## Pseudomonas aeruginosa rsmA, Ribosomal RNA small subunit methyltransferase A

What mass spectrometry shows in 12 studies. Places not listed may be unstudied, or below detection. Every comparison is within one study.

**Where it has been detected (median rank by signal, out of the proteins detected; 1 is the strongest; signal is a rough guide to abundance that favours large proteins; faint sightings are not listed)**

  cultured cells (Pseudomonas aeruginosa with Pseudomonas phage WCHPA-P1) — no. 700 of 3400 (1 study)
  cultured cells (Pseudomonas aeruginosa with Pseudomonas phage phiKZ) — no. 950 of 3000 (2 studies, 600 to 1300)
  cultured cells — no. 1300 of 3000 (9 studies, middle half 1100 to 1600)
  intracellular in epithelial cells (Pseudomonas aeruginosa with Homo sapiens) — no. 2100 of 4200 (1 study)

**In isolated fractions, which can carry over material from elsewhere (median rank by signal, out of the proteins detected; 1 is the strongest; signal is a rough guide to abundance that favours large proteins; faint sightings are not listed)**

  cultured cells, extracellular vesicles — no. 350 of 1800 (1 study)

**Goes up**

  Pseudomonas aeruginosa cultured in LB medium to early stationary phase | oxaborole-resistant mutant 5 vs wild type | 1.8× (n=4)
  Pseudomonas aeruginosa cultured in LB medium to early stationary phase | oxaborole-resistant mutant 7 vs wild type | 1.8× (n=4)
  Pseudomonas aeruginosa cultured in LB medium to early stationary phase | oxaborole-resistant mutant 10 vs wild type | 1.9× (n=4)
  Pseudomonas aeruginosa cultured in LB medium to early stationary phase | oxaborole-resistant mutant 11 vs wild type | 2× (n=4)